**PKLR, Pyruvate kinase in Gallus gallus**

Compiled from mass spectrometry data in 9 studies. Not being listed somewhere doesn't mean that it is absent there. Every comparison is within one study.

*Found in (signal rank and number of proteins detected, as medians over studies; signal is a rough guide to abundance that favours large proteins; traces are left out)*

chondrogenic micromass culture [#39 of 5900 (1 study)]
bursa of Fabricius (Gallus gallus with Reticuloendotheliosis virus) [#72 of 5600 (1 study)]
breast muscle [#27 of 400 (1 study)]
egg vitelline membrane [#50 of 120 (1 study)]
liver [#910 of 5300 (1 study)]
blood plasma [#320 of 660 (1 study)]

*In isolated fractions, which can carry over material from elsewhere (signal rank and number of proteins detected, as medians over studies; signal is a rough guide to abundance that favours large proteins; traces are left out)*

DT40 cells, chromatin [#21 of 4200 (1 study)]
egg yolk, extracellular vesicles [#97 of 490 (1 study)]

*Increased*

day 15 vs day 1 of chondrogenic culture — chondrogenic micromass cultures from chicken embryonic limb bud chondroprogenitor cells — 1.9× (n=3)

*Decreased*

28 days storage at 4°C vs freshly laid — vitelline membrane of eggs from laying hens — 18× (n=4)

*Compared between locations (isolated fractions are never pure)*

migrasomes (collagen) vs cell body — Gallus gallus embryo cells — 1.7× lower (n=3)
migrasomes (trypsin) vs cell body — Gallus gallus embryo cells — 1.7× lower (n=2)